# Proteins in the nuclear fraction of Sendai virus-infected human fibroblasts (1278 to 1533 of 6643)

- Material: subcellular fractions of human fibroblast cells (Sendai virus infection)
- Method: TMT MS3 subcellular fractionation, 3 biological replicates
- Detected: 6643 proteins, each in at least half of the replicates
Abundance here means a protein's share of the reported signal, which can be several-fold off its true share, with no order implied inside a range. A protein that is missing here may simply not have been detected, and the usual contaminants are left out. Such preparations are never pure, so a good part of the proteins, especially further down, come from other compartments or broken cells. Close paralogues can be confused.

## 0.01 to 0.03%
- ACTR1A
- ADGRE5
- AFF4
- AKAP9
- ANAPC1
- ANAPC7
- ANP32B
- ARHGAP35
- ARHGEF1
- ATF7IP
- ATM
- ATP5PB
- ATXN2
- BCAP29
- BRIP1
- BUD31
- BYSL
- CACNA2D1
- CAMK2D
- CARS1
- CAT
- CBX3
- CD2AP
- CDC37
- CDCA2
- CDK12
- CEP170
- CGGBP1
- CHCHD3
- CHD8
- CHLSN
- CIZ1
- CKAP2L
- CLCC1
- CLSPN
- COL14A1
- COPS5
- CPD
- CSTF1
- CTBP2
- CTTN
- CTTNBP2NL
- DAB2
- DARS2
- DCAF1
- DDR2
- DDX52
- DIMT1
- DNAJB11
- DNAJC10
- DNM3
- DOCK1
- DPF2
- ECI2
- EIF2AK2
- EMG1
- ERP44
- ETHE1
- EXOC1
- EXOC3
- EXOC6B
- EXOC7
- EXOC8
- EXOSC8
- FADS2
- FAP
- FARP1
- FHL2
- FILIP1L
- FKBP15
- FKBP8
- FLOT2
- FLT1
- FSTL1
- FXR2
- FYCO1
- GAR1
- GEMIN5
- GNB1
- GNL3L
- GOLIM4
- GPATCH4
- GPATCH8
- GPC1
- GPX8
- GTF2E2
- GTF2F2
- GTF2H1
- H2AZ2
- HDAC1
- HDGFL2
- HECTD1
- HERC5
- HIBADH
- HIP1
- HIP1R
- HMOX2
- HSPA2
- ICAM1
- ILVBL
- INF2
- INTS1
- INTS3
- INTS4
- IRF2BPL
- ITPR2
- KARS1
- KIDINS220
- LAMA4
- LMOD1
- LPP
- LRPAP1
- LRRC41
- LSS
- LTN1
- MAN2A1
- MANF
- ME2
- MED1
- MED14
- MED23
- METAP1
- MMUT
- MOGS
- MORF4L2
- MRPL12
- MRPS22
- MRPS9
- MRTO4
- MYDGF
- MYEF2
- MYL9
- MYO6
- NAA25
- NCAPH2
- NCBP3
- NCLN
- NDC80
- NELFB
- NF1
- NFIC
- NOC4L
- NOL8
- NOP16
- NOSIP
- NOTCH2
- NRP1
- NSDHL
- NUP62
- NVL
- PAPOLA
- PARVA
- PCOLCE
- PEAK1
- PFKP
- PHLDB2
- PLK1
- POLR2E
- POM121
- PPIE
- PPIG
- PPIL2
- PPIL4
- PPM1G
- PPP1R8
- PPP4R3A
- PRCC
- PRRC2B
- PSAP
- PSMA4
- PSMA7
- PSMD14
- PTCD3
- PWP1
- PWP2
- PYCR2
- QARS1
- QSER1
- RAB5C
- RAD18
- RALB
- RAN
- RAPH1
- RBBP4
- RBBP5
- RBFOX2
- RBM5
- RCN3
- RCOR1
- REEP5
- REXO4
- RFTN1
- RO60
- RPL26L1
- RPL31
- RPL37A
- RPLP2
- RPP30
- RPS21
- RRP15
- S100A10
- SACM1L
- SAE1
- SAMD9
- SAMHD1
- SAMM50
- SAP18
- SCAF8
- SDHB
- SEC22B
- SENP3
- SF3B4
- SF3B6
- SGO2
- SH3PXD2B
- SIPA1L3
- SKIC2
- SKIC8
- SLC25A12
- SLU7
- SMARCAD1
- SMC6
- SMNDC1
- SMPD4
- SPCS2
- SRCAP
- SRPRB
- SRSF10
- SRSF2
- SRSF5
- STIM1
- STOM
- SUB1
- SUZ12
- TACC1
- TAOK3
- TECR
- TMED9
- TOR1AIP2
- TXLNA
- UGP2
- USP10
- USP5
- USP9X
- VPS35
- VRK2
- WASHC2A
- WDR12
- WDR46
- WFS1
- YTHDC1
- ZC3H13
- ZC3H7A
- ZC3H7B
- ZNF207
- ZNF644